**Protein content of the inferior colliculus of a control golden hamster [1-198 of 4956]**

The inferior colliculus is the main relay and integration centre of the auditory midbrain. This sample comes from a control golden hamster used as the comparison for the GASH/Sal strain, an inbred line that has sound-triggered seizures originating in this nucleus. Whole tissue was homogenised, digested with trypsin and measured by data-independent acquisition against a spectral library built from fractionated pooled samples.

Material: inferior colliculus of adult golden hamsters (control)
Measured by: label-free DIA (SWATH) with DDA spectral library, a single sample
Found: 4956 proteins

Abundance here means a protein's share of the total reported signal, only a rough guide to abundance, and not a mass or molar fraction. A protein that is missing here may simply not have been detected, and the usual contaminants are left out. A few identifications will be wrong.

Tuba4a Tubulin alpha chain  5%
Tubb4b Tubulin beta chain  3.6%
ACTB Actin, cytoplasmic 1  2.9%
atp5b ATP synthase subunit beta  2.3%
Ckb Creatine kinase B-type  2.2%
LOC101822529 Myelin basic protein  2%
Atp1a1 Sodium/potassium-transporting ATPase subunit alpha  1.9%
atp5a1 ATP synthase subunit alpha  1.7%
GAPDH Glyceraldehyde-3-phosphate dehydrogenase  1.6%
Plp1 Myelin proteolipid protein  1.5%
D7RXW0 Tubulin alpha chain  1.4%
Dpysl2 Dihydropyrimidinase-related protein 2  1.3%
Aldoa Fructose-bisphosphate aldolase  1%
Tubb2a Tubulin beta chain  0.93%
Cltc Clathrin heavy chain  0.86%
Pkm Pyruvate kinase  0.86%
LOC101830936 2',3'-cyclic-nucleotide 3'-phosphodiesterase  0.79%
Aco2 Aconitate hydratase, mitochondrial  0.76%
Mdh2 Malate dehydrogenase  0.74%
Mdh1 Malate dehydrogenase  0.74%
Ywhae 14-3-3 protein epsilon  0.73%
A0A1U8BQW6  0.71%
Eno2 phosphopyruvate hydratase  0.71%
A0A3Q0D5J7  0.66%
A0A3Q0D5K3  0.66%
Atp1b1 Sodium/potassium-transporting ATPase subunit beta  0.65%
Glud1 Glutamate dehydrogenase 1, mitochondrial  0.59%
Ldhb L-lactate dehydrogenase  0.59%
A0A3Q0DCV8  0.59%
A0A3Q0CZI0  0.59%
Got2 Aspartate aminotransferase  0.52%
A0A3Q0DBM8  0.5%
A0A1U7R4Y6  0.49%
Crmp1 Dihydropyrimidinase-related protein 1 isoform X1  0.48%
Hsp90ab1 Heat shock protein HSP 90-beta  0.45%
Aldoc Fructose-bisphosphate aldolase  0.45%
TPI1 Triosephosphate isomerase  0.43%
LOC106022591 Histone H4  0.42%
Abat 4-aminobutyrate aminotransferase, mitochondrial  0.42%
Got1 Aspartate aminotransferase  0.42%
A0A3Q0CUY5  0.4%
Sptbn1 Spectrin beta chain  0.39%
A0A1U8BZL3  0.38%
LOC101830217 Histone H2B  0.37%
Hk1 hexokinase  0.37%
ALDH2 Aldehyde dehydrogenase, mitochondrial  0.36%
Slc25a4 ADP/ATP translocase  0.35%
A0A3Q0CGB1  0.35%
Calm2 Calmodulin-1  0.34%
Hbz Hemoglobin subunit zeta  0.33%
Syn1 Synapsin-1  0.33%
A0A3Q0CLN3  0.33%
A0A3Q0CS41  0.33%
Ppia Peptidyl-prolyl cis-trans isomerase  0.32%
Eef1a1 Elongation factor 1-alpha  0.32%
Atp6v1b2 Vacuolar proton pump subunit B  0.31%
Acta2 Actin, cytoplasmic 1  0.31%
Tubb4a Tubulin beta chain  0.31%
LOC110340293 Phosphoglycerate kinase  0.3%
A0A1U7QDQ4  0.28%
Pdha1 Pyruvate dehydrogenase E1 component subunit alpha  0.28%
A0A3Q0CEZ5  0.28%
Tubb3 Tubulin beta chain  0.27%
Ckmt1a Creatine kinase U-type, mitochondrial  0.27%
LOC101831620 Tubulin alpha chain  0.27%
Nsf Vesicle-fusing ATPase  0.27%
A0A3Q0CUU3  0.26%
Cfl1 Cofilin-1 isoform X2  0.26%
A0A1U7QE38  0.26%
A0A1U7R1A6  0.26%
Atp6v1a V-type proton ATPase catalytic subunit A  0.25%
A0A1U7QJ36  0.25%
Gdi1 Rab GDP dissociation inhibitor  0.24%
A0A3Q0CEG1  0.24%
Gnao1 Guanine nucleotide-binding protein G(o) subunit alpha  0.24%
Uchl1 Ubiquitin carboxyl-terminal hydrolase  0.23%
Pygb Alpha-1,4 glucan phosphorylase  0.22%
Gpi Glucose-6-phosphate isomerase  0.22%
VDAC2 Non-selective voltage-gated ion channel VDAC2  0.22%
Nefm Neurofilament medium polypeptide  0.22%
A0A1U7Q4D8  0.21%
A0A1U7QK94  0.21%
A0A3Q0CHF6  0.21%
Prdx6 Peroxiredoxin-6  0.2%
Cse1l Exportin-2  0.2%
GSTP1 Glutathione S-transferase P  0.2%
Rps27a Ubiquitin-ribosomal protein eS31 fusion protein  0.2%
Slc6a11 Transporter  0.19%
Prdx2 Peroxiredoxin-2  0.19%
Atp1b2 Sodium/potassium-transporting ATPase subunit beta  0.19%
Gdi2 Rab GDP dissociation inhibitor  0.18%
A0A3Q0D978  0.18%
Prdx3 Thioredoxin-dependent peroxide reductase, mitochondrial  0.18%
LOC106022412 Glyceraldehyde-3-phosphate dehydrogenase  0.18%
A0A1U8CAE9  0.18%
Atp5mf ATP synthase F(0) complex subunit f, mitochondrial  0.18%
Slc1a2 Amino acid transporter  0.17%
Stx1b Syntaxin-1B  0.17%
A0A1U7R9P7  0.17%
A0A1U8CSV7  0.17%
Cs Citrate synthase  0.16%
Ndufs1 NADH-ubiquinone oxidoreductase 75 kDa subunit, mitochondrial  0.16%
A0A3Q0CM76  0.16%
A0A1U8BIL9  0.16%
A0A3Q0CM78  0.16%
LOC101839655 Cytochrome c oxidase subunit 4  0.15%
Mog Myelin-oligodendrocyte glycoprotein  0.15%
Tubb Tubulin beta chain  0.15%
LOC101836911 Transitional endoplasmic reticulum ATPase  0.14%
Map6 Microtubule-associated protein 6 isoform X1  0.14%
LOC101834409 Cytochrome b-c1 complex subunit 2, mitochondrial  0.14%
Sucla2 Succinate--CoA ligase [ADP-forming] subunit beta, mitochondrial  0.14%
A0A1U7Q4U6  0.14%
Cntn1 Contactin-1  0.14%
A0A3Q0DAZ8  0.14%
A0A3Q0D540  0.14%
A0A3Q0DET6  0.14%
LOC101828345 Histone H3  0.14%
A0A3Q0CHK6  0.13%
Pc Pyruvate carboxylase  0.13%
A0A3Q0CIM0  0.13%
Vim Vimentin  0.13%
LOC101828968 Histone H2A  0.13%
Gnai2 Guanine nucleotide-binding protein G(i) subunit alpha-2  0.12%
Tkt Transketolase  0.12%
A0A1U7QZP9  0.12%
COX2 Cytochrome c oxidase subunit 2  0.12%
A0A3Q0CRK9  0.12%
A0A3Q0CJ85  0.12%
Ndufs3 NADH dehydrogenase [ubiquinone] iron-sulfur protein 3, mitochondrial  0.11%
Pfkm ATP-dependent 6-phosphofructokinase  0.11%
A0A3Q0CD98  0.11%
Vsnl1 Visinin-like protein 1  0.11%
Tnr Tenascin-R  0.11%
A0A1U8BE69  0.11%
A0A3Q0CY50  0.11%
A0A3Q0D0Y0  0.11%
Map1a Microtubule-associated protein 1A isoform X1  0.11%
A0A3Q0CLU2  0.11%
Ndufa4 Cytochrome c oxidase subunit NDUFA4  0.11%
A0A3Q0CBC6  0.1%
Rab3a Ras-related protein Rab-3  0.1%
Hspa12a Heat shock 70 kDa protein 12A  0.1%
A0A3Q0CV94  0.1%
A0A3Q0DB92  0.1%
A0A3Q0CQL3  0.1%
A0A1U7RKA2  0.099%
Ahcyl1 S-adenosylhomocysteine hydrolase-like protein 1 isoform X1  0.096%
Dlg3 Disks large homolog 3 isoform X5  0.095%
Atp5f1c ATP synthase subunit gamma  0.094%
LOC101838863 Nucleoside diphosphate kinase  0.093%
Atp5pb ATP synthase subunit b  0.091%
Uba1 Ubiquitin-like modifier-activating enzyme 1  0.091%
A0A1U8BZL0  0.091%
Idh3b Isocitrate dehydrogenase [NAD] subunit, mitochondrial  0.09%
mif Macrophage migration inhibitory factor  0.089%
Plec Plectin isoform X21  0.089%
Slc12a5 Solute carrier family 12 member 5  0.088%
Sod2 Superoxide dismutase  0.088%
Dbi Acyl-CoA-binding protein  0.087%
GSTM5 Glutathione S-transferase Mu 5  0.087%
LOC101836746 Cytochrome c oxidase subunit  0.087%
Rab34 Ras-related protein Rab-34  0.086%
Hnrnpa2b1 Heterogeneous nuclear ribonucleoproteins A2/B1  0.086%
A0A1U7RGH4  0.085%
Ppp2r1a Serine/threonine-protein phosphatase 2A 65 kDa regulatory subunit A alpha isoform  0.084%
Hadha Trifunctional enzyme subunit alpha, mitochondrial  0.084%
A0A3Q0CP50  0.083%
Ap2b1 AP complex subunit beta  0.083%
Thy1 Thy-1 membrane glycoprotein  0.083%
Park7 Parkinson disease protein 7 homolog  0.083%
HSPA5 Endoplasmic reticulum chaperone BiP  0.082%
A0A1U7Q9T0  0.081%
A0A1U7Q587  0.081%
LOC101822455 glutathione transferase  0.081%
Sdha Succinate dehydrogenase [ubiquinone] flavoprotein subunit, mitochondrial  0.08%
Ak1 Adenylate kinase isoenzyme 1  0.08%
LOC101830475 Synaptophysin  0.079%
Snap25 Multifunctional fusion protein  0.079%
Camk2g calcium/calmodulin-dependent protein kinase  0.078%
LOC101828346 Histone H1.4  0.078%
Ndrg2 Protein NDRG2  0.077%
Ywhag 14-3-3 protein gamma  0.077%
Atp6v1e1 V-type proton ATPase subunit E 1  0.076%
CRYAB Alpha-crystallin B chain  0.076%
A0A3Q0CXF4  0.075%
Vdac3 Non-selective voltage-gated ion channel VDAC3  0.075%
Atp5f1d ATP synthase F(1) complex subunit delta, mitochondrial  0.074%
Hprt1 Hypoxanthine phosphoribosyltransferase  0.074%
A0A3Q0CM14  0.074%
IDH3A Isocitrate dehydrogenase [NAD] subunit alpha, mitochondrial  0.074%
A0A3Q0CXR3  0.074%
A0A1U7RIK2  0.074%
Dld Dihydrolipoyl dehydrogenase  0.073%
A0A3Q0CQT8  0.072%
Ndufa13 NADH dehydrogenase [ubiquinone] 1 alpha subcomplex subunit 13  0.072%
Ap2a2 AP-2 complex subunit alpha  0.072%
Tagln3 Transgelin  0.072%

Tubulins, actin, creatine kinase B and the neuron-specific enolase Eno2 rank near the top, as expected for neural tissue. Myelin basic protein, proteolipid protein and CNPase are also abundant, reflecting the myelinated fibre tracts that run through and around the nucleus.